**TRADD, Tumor necrosis factor receptor type 1-associated DEATH domain protein, Sus scrofa**

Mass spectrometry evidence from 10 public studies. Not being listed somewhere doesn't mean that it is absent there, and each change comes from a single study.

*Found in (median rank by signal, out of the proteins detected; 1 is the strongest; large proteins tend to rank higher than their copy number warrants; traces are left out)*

- ileum	rank 840 of 3300 (1 study)
- cecum	rank 930 of 3500 (1 study)
- distal colon	rank 1200 of 3200 (1 study)
- stomach pylorus	rank 1200 of 3000 (1 study)
- duodenum	rank 1400 of 3500 (1 study)
- jejunum	rank 1400 of 3500 (1 study)
- proximal colon	rank 1500 of 3500 (1 study)
- lung	rank 2000 of 4600 (1 study)
- peripheral blood mononuclear cells	rank 1900 of 2800 (1 study)
- pancreatic ductal organoids	rank 3500 of 8300 (1 study)
- endometrium	rank 2900 of 5100 (1 study)
- anterior pituitary cells	rank 3300 of 6400 (1 study)
- liver	rank 3100 of 5600 (1 study)
- lung	rank 3300 of 6100 (1 study)
- pancreas	rank 3700 of 6500 (2 studies, 3500 to 3900)